# ACSS3 (Acyl-CoA synthetase short-chain family member 3, mitochondrial) in Bos taurus

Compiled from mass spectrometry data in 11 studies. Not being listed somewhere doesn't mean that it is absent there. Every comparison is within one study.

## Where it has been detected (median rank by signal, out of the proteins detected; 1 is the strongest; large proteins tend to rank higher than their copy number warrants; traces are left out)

* kidney — #100 of 5200 (1 study)
* liver — #140 of 720 (1 study)
* testis — #950 of 4400 (1 study)
* cumulus cells — #730 of 2100 (1 study)
* anterior pituitary — #1200 of 3800 (1 study)
* arcuate nucleus — #1300 of 4300 (1 study)
* sperm — #1100 of 2500 (1 study)
* submandibular gland — #1600 of 3100 (1 study)
* peripheral blood lymphocytes — #1300 of 1900 (1 study)
* myoblasts — #2200 of 4800 (1 study)

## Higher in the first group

* corpus luteum of German Fleckvieh dairy cows; pregnancy month 1-2 vs estrous cycle day 8-12: 2.6× (n=8)
* primary bovine myoblast lines derived from skeletal muscle and expanded in culture; conventional differentiation medium vs undifferentiated myoblasts in myoblast medium: 1.5× (n=2)